Title: Protein abundance in unstimulated human A172 glioblastoma cells (rows 1–402 of 9651)

A172 is a human glioblastoma cell line. Whole-cell lysates of unstimulated cells, serum-starved for 4 hours after 48 hours without a medium change, were analysed by single-shot label-free mass spectrometry as part of an atlas covering 33 human cell lines.

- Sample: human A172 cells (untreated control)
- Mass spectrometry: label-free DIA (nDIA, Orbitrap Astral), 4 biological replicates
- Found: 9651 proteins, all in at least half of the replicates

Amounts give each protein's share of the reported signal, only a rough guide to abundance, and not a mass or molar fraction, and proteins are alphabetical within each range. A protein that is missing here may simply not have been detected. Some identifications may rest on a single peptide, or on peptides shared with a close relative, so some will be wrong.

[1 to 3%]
Gene,Protein
ACTB,"Actin, cytoplasmic 1"
EEF1A1,Elongation factor 1-alpha 1
H1-3,Histone H1.3
H2AC4/H2AC25,Histone H2A type 1-B/E
H4C1,Histone H4

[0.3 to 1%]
Gene,Protein name
ANXA2,Annexin A2
CFL1,Cofilin-1
ENO1,Alpha-enolase
GAPDH,Glyceraldehyde-3-phosphate dehydrogenase
H1-5,Histone H1.5
H2BC12L,Histone H2B type F-S
H2BC21,Histone H2B type 2-E
H3C1,Histone H3.1
HSP90AB1,Heat shock protein HSP 90-beta
HSPE1,"10 kDa heat shock protein, mitochondrial"
PFN1,Profilin-1
PKM,Pyruvate kinase PKM
PPIA,Peptidyl-prolyl cis-trans isomerase A
RPS27A,Ubiquitin-ribosomal protein eS31 fusion protein
S100A4,Protein S100-A4
TUBA1B,Tubulin alpha-1B chain
TUBB,Tubulin beta chain
TUBB4B,Tubulin beta-4B chain
VIM,Vimentin
YWHAB,14-3-3 protein beta/alpha
YWHAZ,14-3-3 protein zeta/delta

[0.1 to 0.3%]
Gene,Description
ACTG1,"Actin, cytoplasmic 2"
ACTN1,Alpha-actinin-1
AHCY,Adenosylhomocysteinase
AHNAK,Neuroblast differentiation-associated protein AHNAK
ALDOA,Fructose-bisphosphate aldolase A
ANXA1,Annexin A1
ANXA5,Annexin A5
ANXA6,Annexin A6
ARF3,ADP-ribosylation factor 3
ARF4,ADP-ribosylation factor 4
ATP5F1A,"ATP synthase F(1) complex subunit alpha, mitochondrial"
CALML3,Calmodulin-like protein 3
CLIC1,Chloride intracellular channel protein 1
CLTC,Clathrin heavy chain 1
CSTB,Cystatin-B
EEF1D,Elongation factor 1-delta
EEF1G,Elongation factor 1-gamma
EEF2,Elongation factor 2
EIF4A1,Eukaryotic initiation factor 4A-I
EIF4A2,Eukaryotic initiation factor 4A-II
EIF5A,Eukaryotic translation initiation factor 5A-1
FLNA,Filamin-A
FLNB,Filamin-B
GSTO1,Glutathione S-transferase omega-1
GSTP1,Glutathione S-transferase P
H1-4,Histone H1.4
H2AZ1/H2AZ2,Histone H2A.Z
HNRNPA1,Heterogeneous nuclear ribonucleoprotein A1
HNRNPA2B1,Heterogeneous nuclear ribonucleoproteins A2/B1
HNRNPK,Heterogeneous nuclear ribonucleoprotein K
HNRNPU,Heterogeneous nuclear ribonucleoprotein U
HSP90AA1,Heat shock protein HSP 90-alpha
HSP90B1,Endoplasmin
HSPA1A/HSPA1B,Heat shock 70 kDa protein 1A
HSPA5,Endoplasmic reticulum chaperone BiP
HSPA8,Heat shock cognate 71 kDa protein
HSPB1,Heat shock protein beta-1
HSPD1,"60 kDa heat shock protein, mitochondrial"
KRT18,"Keratin, type I cytoskeletal 18"
KRT19,"Keratin, type I cytoskeletal 19"
KRT6A,"Keratin, type II cytoskeletal 6A"
KRT79,"Keratin, type II cytoskeletal 79"
KRT8,"Keratin, type II cytoskeletal 8"
LASP1,LIM and SH3 domain protein 1
LDHA,L-lactate dehydrogenase A chain
LDHB,L-lactate dehydrogenase B chain
LGALS1,Galectin-1
LMNA,Prelamin-A/C
MDH1,"Malate dehydrogenase, cytoplasmic"
MDH2,"Malate dehydrogenase, mitochondrial"
MYH9,Myosin-9
MYL6,Myosin light polypeptide 6
NAP1L1,Nucleosome assembly protein 1-like 1
NCL,Nucleolin
NME2,Nucleoside diphosphate kinase B
NPM1,Nucleophosmin
PABPC1,Polyadenylate-binding protein 1
PDIA3,Protein disulfide-isomerase A3
PGK1,Phosphoglycerate kinase 1
PLP2,Proteolipid protein 2
PRDX1,Peroxiredoxin-1
PRDX6,Peroxiredoxin-6
PTMA,Prothymosin alpha
RAN,GTP-binding nuclear protein Ran
RANBP17,Ran-binding protein 17
RDX,Radixin
RPL12,Large ribosomal subunit protein uL11
RPL13A,Large ribosomal subunit protein uL13
RPL22,Large ribosomal subunit protein eL22
RPL26,Large ribosomal subunit protein uL24
RPL4,Large ribosomal subunit protein uL4
RPL6,Large ribosomal subunit protein eL6
RPL7,Large ribosomal subunit protein uL30
RPL7A,Large ribosomal subunit protein eL8
RPLP0,Large ribosomal subunit protein uL10
RPS13,Small ribosomal subunit protein uS15
RPS14,Small ribosomal subunit protein uS11
RPS16,Small ribosomal subunit protein uS9
RPS23,Small ribosomal subunit protein uS12
RPS25,Small ribosomal subunit protein eS25
RPS3,Small ribosomal subunit protein uS3
RPS7,Small ribosomal subunit protein eS7
RPS8,Small ribosomal subunit protein eS8
RPS9,Small ribosomal subunit protein uS4
RPSA,Small ribosomal subunit protein uS2
S100A11,Protein S100-A11
SETSIP,Protein SETSIP
SLC25A5,ADP/ATP translocase 2
STMN1,Stathmin
SUMO2,Small ubiquitin-related modifier 2
TAGLN2,Transgelin-2
TPM4,Tropomyosin alpha-4 chain
TRAP1,"Heat shock protein 75 kDa, mitochondrial"
TUBB2A,Tubulin beta-2A chain
TUBB4A,Tubulin beta-4A chain
TUBB6,Tubulin beta-6 chain
TXN,Thioredoxin
YWHAE,14-3-3 protein epsilon

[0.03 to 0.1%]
Gene name,Protein name
ACAT2,"Acetyl-CoA acetyltransferase, cytosolic"
ACLY,ATP-citrate synthase
ACTN2,Alpha-actinin-2
ACTN4,Alpha-actinin-4
ACTR2,Actin-related protein 2
ADH5,Alcohol dehydrogenase class-3
AK1,Adenylate kinase isoenzyme 1
ALDOC,Fructose-bisphosphate aldolase C
ANP32B,Acidic leucine-rich nuclear phosphoprotein 32 family member B
ANXA13,Annexin A13
APRT,Adenine phosphoribosyltransferase
ARHGDIA,Rho GDP-dissociation inhibitor 1
ARPC4,Actin-related protein 2/3 complex subunit 4
ATP5F1B,"ATP synthase F(1) complex subunit beta, mitochondrial"
BANF1,Barrier-to-autointegration factor
BLVRB,Flavin reductase (NADPH)
CACYBP,Calcyclin-binding protein
CALM1/CALM2/CALM3,Calmodulin-1
CALR,Calreticulin
CALU,Calumenin
CAND1,Cullin-associated NEDD8-dissociated protein 1
CANX,Calnexin
CAP1,Adenylyl cyclase-associated protein 1
CAPRIN1,Caprin-1
CAPZA1,F-actin-capping protein subunit alpha-1
CAVIN1,Caveolae-associated protein 1
CCT2,T-complex protein 1 subunit beta
CCT3,T-complex protein 1 subunit gamma
CCT4,T-complex protein 1 subunit delta
CCT6A,T-complex protein 1 subunit zeta
CCT7,T-complex protein 1 subunit eta
CCT8,T-complex protein 1 subunit theta
CD44,CD44 antigen
CKAP4,Cytoskeleton-associated protein 4
CLIC4,Chloride intracellular channel protein 4
CNN2,Calponin-2
COTL1,Coactosin-like protein
COX4I1,"Cytochrome c oxidase subunit 4 isoform 1, mitochondrial"
COX5B,"Cytochrome c oxidase subunit 5B, mitochondrial"
CRIP2,Cysteine-rich protein 2
CS,"Citrate synthase, mitochondrial"
CSE1L,Exportin-2
CSRP1,Cysteine and glycine-rich protein 1
CTSD,Cathepsin D
CYB5R3,NADH-cytochrome b5 reductase 3
CYCS,Cytochrome c
DBI,Acyl-CoA-binding protein
DBN1,Drebrin
DDX39A,ATP-dependent RNA helicase DDX39A
DDX3Y,ATP-dependent RNA helicase DDX3Y
DDX5,Probable ATP-dependent RNA helicase DDX5
DHX9,ATP-dependent RNA helicase A
DPYSL3,Dihydropyrimidinase-related protein 3
DSTN,Destrin
EEF1B2,Elongation factor 1-beta
EFTUD2,116 kDa U5 small nuclear ribonucleoprotein component
EIF3G,Eukaryotic translation initiation factor 3 subunit G
EIF4H,Eukaryotic translation initiation factor 4H
ENO3,Beta-enolase
ERP29,Endoplasmic reticulum resident protein 29
EZR,Ezrin
FASN,Fatty acid synthase
FAU,Ubiquitin-like FUBI-ribosomal protein eS30 fusion protein
FDPS,Farnesyl pyrophosphate synthase
FH,"Fumarate hydratase, mitochondrial"
FLNC,Filamin-C
FSCN1,Fascin
G3BP1,Ras GTPase-activating protein-binding protein 1
GANAB,Neutral alpha-glucosidase AB
GDI2,Rab GDP dissociation inhibitor beta
GMPS,GMP synthase [glutamine-hydrolyzing]
GNAI1,Guanine nucleotide-binding protein G(i) subunit alpha-1
GNAI2,Guanine nucleotide-binding protein G(i) subunit alpha-2
GNB2,Guanine nucleotide-binding protein G(I)/G(S)/G(T) subunit beta-2
GOT2,"Aspartate aminotransferase, mitochondrial"
GPI,Glucose-6-phosphate isomerase
H1-2,Histone H1.2
H3-7,Histone H3-7
HADHB,"Trifunctional enzyme subunit beta, mitochondrial"
HDGF,Hepatoma-derived growth factor
HMGA1,High mobility group protein HMG-I/HMG-Y
HMGB1,High mobility group protein B1
HMGB2,High mobility group protein B2
HNRNPA0,Heterogeneous nuclear ribonucleoprotein A0
HNRNPA3,Heterogeneous nuclear ribonucleoprotein A3
HNRNPC,Heterogeneous nuclear ribonucleoproteins C1/C2
HNRNPD,Heterogeneous nuclear ribonucleoprotein D0
HNRNPDL,Heterogeneous nuclear ribonucleoprotein D-like
HNRNPH1,Heterogeneous nuclear ribonucleoprotein H
HNRNPL,Heterogeneous nuclear ribonucleoprotein L
HNRNPM,Heterogeneous nuclear ribonucleoprotein M
HSPA4,Heat shock 70 kDa protein 4
HSPA9,"Stress-70 protein, mitochondrial"
ILF2,Interleukin enhancer-binding factor 2
ILF3,Interleukin enhancer-binding factor 3
IPO7,Importin-7
IQGAP1,Ras GTPase-activating-like protein IQGAP1
ITGB6,Integrin beta-6
JPT1,Jupiter microtubule associated homolog 1
KHDRBS1,"KH domain-containing, RNA-binding, signal transduction-associated protein 1"
KHSRP,Far upstream element-binding protein 2
KPNB1,Importin subunit beta-1
KRT7,"Keratin, type II cytoskeletal 7"
LMNB1,Lamin-B1
LMNB2,Lamin-B2
LRRC59,Leucine-rich repeat-containing protein 59
MACROH2A1,Core histone macro-H2A.1
MAP4,Microtubule-associated protein 4
MARCKS,Myristoylated alanine-rich C-kinase substrate
MATR3,Matrin-3
MIF,Macrophage migration inhibitory factor
MRPL12,Large ribosomal subunit protein bL12m
MSN,Moesin
MYH10,Myosin-10
MYL12B/MYL12A,Myosin regulatory light chain 12B
MYL6B,Myosin light chain 6B
MYOF,Myoferlin
NACA,"Nascent polypeptide-associated complex subunit alpha, muscle-specific form"
NAP1L4,Nucleosome assembly protein 1-like 4
NHERF1,Na(+)/H(+) exchange regulatory cofactor NHE-RF1
NME1,Nucleoside diphosphate kinase A
NONO,Non-POU domain-containing octamer-binding protein
OLA1,Obg-like ATPase 1
P4HB,Protein disulfide-isomerase
PA2G4,Proliferation-associated protein 2G4
PABPC4,Polyadenylate-binding protein 4
PABPN1,Polyadenylate-binding protein 2
PARK7,Parkinson disease protein 7
PCBP1,Poly(rC)-binding protein 1
PCBP2,Poly(rC)-binding protein 2
PDAP1,28 kDa heat- and acid-stable phosphoprotein
PDIA4,Protein disulfide-isomerase A4
PDIA6,Protein disulfide-isomerase A6
PEBP1,Phosphatidylethanolamine-binding protein 1
PFDN2,Prefoldin subunit 2
PGAM1,Phosphoglycerate mutase 1
PGD,"6-phosphogluconate dehydrogenase, decarboxylating"
PGM5,Phosphoglucomutase-like protein 5
PHB1,Prohibitin 1
PHB2,Prohibitin-2
PHGDH,D-3-phosphoglycerate dehydrogenase
PLEC,Plectin
PLIN3,Perilipin-3
PPIB,Peptidyl-prolyl cis-trans isomerase B
PPP1CA,Serine/threonine-protein phosphatase PP1-alpha catalytic subunit
PPP2R1A,Serine/threonine-protein phosphatase 2A 65 kDa regulatory subunit A alpha isoform
PRDX3,"Thioredoxin-dependent peroxide reductase, mitochondrial"
PRDX5,"Peroxiredoxin-5, mitochondrial"
PRKCSH,Glucosidase 2 subunit beta
PRKDC,DNA-dependent protein kinase catalytic subunit
PRMT1,Protein arginine N-methyltransferase 1
PSAT1,Phosphoserine aminotransferase
PSMA1,Proteasome subunit alpha type-1
PSMA5,Proteasome subunit alpha type-5
PSMA6,Proteasome subunit alpha type-6
PSMA8,Proteasome subunit alpha-type 8
PSMB2,Proteasome subunit beta type-2
PSMB6,Proteasome subunit beta type-6
PSMC1,26S proteasome regulatory subunit 4
PSMC3,26S proteasome regulatory subunit 6A
PSMD2,26S proteasome non-ATPase regulatory subunit 2
PSME1,Proteasome activator complex subunit 1
PTBP1,Polypyrimidine tract-binding protein 1
PTGES3,Prostaglandin E synthase 3
PYGM,"Glycogen phosphorylase, muscle form"
RAB11B,Ras-related protein Rab-11B
RAB1B,Ras-related protein Rab-1B
RAB5A,Ras-related protein Rab-5A
RAB7A,Ras-related protein Rab-7a
RACK1,Small ribosomal subunit protein RACK1
RAD23B,UV excision repair protein RAD23 homolog B
RAP1B,Ras-related protein Rap-1b
RBM8A,RNA-binding protein 8A
RBMX,"RNA-binding motif protein, X chromosome"
RNH1,Ribonuclease inhibitor
RPL10A,Large ribosomal subunit protein uL1
RPL11,Large ribosomal subunit protein uL5
RPL13,Large ribosomal subunit protein eL13
RPL14,Large ribosomal subunit protein eL14
RPL17,Large ribosomal subunit protein uL22
RPL18,Large ribosomal subunit protein eL18
RPL19,Large ribosomal subunit protein eL19
RPL21,Large ribosomal subunit protein eL21
RPL23,Large ribosomal subunit protein uL14
RPL23A,Large ribosomal subunit protein uL23
RPL24,Large ribosomal subunit protein eL24
RPL27,Large ribosomal subunit protein eL27
RPL27A,Large ribosomal subunit protein uL15
RPL29,Large ribosomal subunit protein eL29
RPL31,Large ribosomal subunit protein eL31
RPL34,Large ribosomal subunit protein eL34
RPL35,Large ribosomal subunit protein uL29
RPL35A,Large ribosomal subunit protein eL33
RPL38,Large ribosomal subunit protein eL38
RPL5,Large ribosomal subunit protein uL18
RPL8,Large ribosomal subunit protein uL2
RPL9,Large ribosomal subunit protein uL6
RPLP2,Large ribosomal subunit protein P2
RPN1,Dolichyl-diphosphooligosaccharide--protein glycosyltransferase subunit 1
RPS10,Small ribosomal subunit protein eS10
RPS11,Small ribosomal subunit protein uS17
RPS12,Small ribosomal subunit protein eS12
RPS15A,Small ribosomal subunit protein uS8
RPS17,Small ribosomal subunit protein eS17
RPS18,Small ribosomal subunit protein uS13
RPS19,Small ribosomal subunit protein eS19
RPS2,Small ribosomal subunit protein uS5
RPS20,Small ribosomal subunit protein uS10
RPS24,Small ribosomal subunit protein eS24
RPS27L,Ribosomal protein eS27-like
RPS28,Small ribosomal subunit protein eS28
RPS3A,Small ribosomal subunit protein eS1
RPS4X,"Small ribosomal subunit protein eS4, X isoform"
RPS6,Small ribosomal subunit protein eS6
RTN4,Reticulon-4
RUVBL1,RuvB-like 1
S100A10,Protein S100-A10
S100A13,Protein S100-A13
S100A6,Protein S100-A6
SAR1B,Small COPII coat GTPase SAR1B
SEC61B,Protein transport protein Sec61 subunit beta
SEPTIN9,Septin-9
SERBP1,SERPINE1 mRNA-binding protein 1
SERPINH1,Serpin H1
SFPQ,"Splicing factor, proline- and glutamine-rich"
SH3BGRL3,SH3 domain-binding glutamic acid-rich-like protein 3
SHMT2,"Serine hydroxymethyltransferase, mitochondrial"
SLC25A3,Solute carrier family 25 member 3
SLC25A6,ADP/ATP translocase 3
SNRPD2,Small nuclear ribonucleoprotein Sm D2
SOD1,Superoxide dismutase [Cu-Zn]
SPATC1L,Speriolin-like protein
SRI,Sorcin
SRSF1,Serine/arginine-rich splicing factor 1
SRSF3,Serine/arginine-rich splicing factor 3
SRSF7,Serine/arginine-rich splicing factor 7
SSB,Lupus La protein
ST13,Hsc70-interacting protein
STIP1,Stress-induced-phosphoprotein 1
SUB1,Activated RNA polymerase II transcriptional coactivator p15
SYNCRIP,Heterogeneous nuclear ribonucleoprotein Q
TAF15,TATA-binding protein-associated factor 2N
TALDO1,Transaldolase
TCP1,T-complex protein 1 subunit alpha
TKT,Transketolase
TLN1,Talin-1
TMED9,Transmembrane emp24 domain-containing protein 9
TMPO,"Lamina-associated polypeptide 2, isoform alpha"
TMSB10,Thymosin beta-10
TMSB4X,Thymosin beta-4
TOP1MT,"DNA topoisomerase I, mitochondrial"
TPI1,Triosephosphate isomerase
TPM1,Tropomyosin alpha-1 chain
TPM3,Tropomyosin alpha-3 chain
TRIM28,Transcription intermediary factor 1-beta
TUBA4A,Tubulin alpha-4A chain
TUFM,"Elongation factor Tu, mitochondrial"
TXNDC17,Thioredoxin domain-containing protein 17
TXNDC5,Thioredoxin domain-containing protein 5
UBA1,Ubiquitin-like modifier-activating enzyme 1
UBE2NL,Putative ubiquitin-conjugating enzyme E2 N-like
UBE2V1,Ubiquitin-conjugating enzyme E2 variant 1
UCHL1,Ubiquitin carboxyl-terminal hydrolase isozyme L1
UQCR10,Cytochrome b-c1 complex subunit 9
USP14,Ubiquitin carboxyl-terminal hydrolase 14
VAT1,Synaptic vesicle membrane protein VAT-1 homolog
VCL,Vinculin
VCP,Transitional endoplasmic reticulum ATPase
VDAC1,Non-selective voltage-gated ion channel VDAC1
VDAC2,Non-selective voltage-gated ion channel VDAC2
VDAC3,Non-selective voltage-gated ion channel VDAC3
WDR1,WD repeat-containing protein 1
XRCC5,X-ray repair cross-complementing protein 5
XRCC6,X-ray repair cross-complementing protein 6
YBX1,Y-box-binding protein 1
YWHAG,14-3-3 protein gamma
YWHAQ,14-3-3 protein theta
ZYX,Zyxin

The most abundant proteins are histones, cytoplasmic actin, translation factors, tubulins, profilin and cofilin, with vimentin and S100A4 reflecting a mesenchymal-like phenotype. Peptides shared between close paralogs can be credited to an unexpected family member, so isoform-level calls should be treated cautiously.